== TSTA3 tissue specific transplantation antigen P35B, Homo sapiens ==

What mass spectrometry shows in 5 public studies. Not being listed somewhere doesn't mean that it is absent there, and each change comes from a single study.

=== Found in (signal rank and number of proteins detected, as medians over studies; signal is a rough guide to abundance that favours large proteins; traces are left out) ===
  brain microvascular endothelial cells | rank 1400 of 4900 (3 studies, 1400 to 1800)
  NALM-6 cells | rank 3300 of 8100 (1 study)

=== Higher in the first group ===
  pancreatic cells differentiated in vitro from human embryonic stem cell line HUES8; day 59 duct-like organoids vs day 13 pancreatic progenitors: 1.7× (n=3)